Caenorhabditis elegans Diphosphomevalonate decarboxylase (CELE_Y48B6A.13) [Q9U294]

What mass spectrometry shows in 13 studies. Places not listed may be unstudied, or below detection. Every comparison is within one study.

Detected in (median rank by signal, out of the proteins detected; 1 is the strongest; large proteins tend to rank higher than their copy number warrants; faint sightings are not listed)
young adult: rank 2300 of 5200 (2 studies, 2100 to 2500)
whole organism: rank 2600 of 5100 (3 studies, 2100 to 3000)
whole body: rank 2900 of 5100 (4 studies, 2500 to 3300)
whole animal: rank 3100 of 5000 (3 studies, 2300 to 3400)

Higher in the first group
ncl-1 RNAi vs control RNAi at adult day 2, in whole adult Caenorhabditis elegans worms fed E. coli HT115: 1.7-fold (n=5)
ncl-1 RNAi vs control RNAi at adult day 6, in whole adult Caenorhabditis elegans worms fed E. coli HT115: 2-fold (n=5)
ncl-1 RNAi vs control RNAi at adult day 12, in whole adult Caenorhabditis elegans worms fed E. coli HT115: 2.3-fold (n=5)
200 µg/mL silica nanoparticles vs water mock control, in whole 4-day-old adult Caenorhabditis elegans EG1285 unc-47p::GFP GABAergic reporter worms: 1.5-fold (n=6)

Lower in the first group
added Sip1 vs no added chaperone, in insoluble fraction of lysate from non-synchronized hsp-17 deletion Caenorhabditis elegans heated at 37 °C: 2.4-fold (n=4)

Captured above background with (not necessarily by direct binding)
Sip1 pull-down vs pre-immune serum control, at 37 °C, in antiserum co-immunoprecipitations from lysate of mixed-stage Caenorhabditis elegans worms: 2.8-fold (n=3)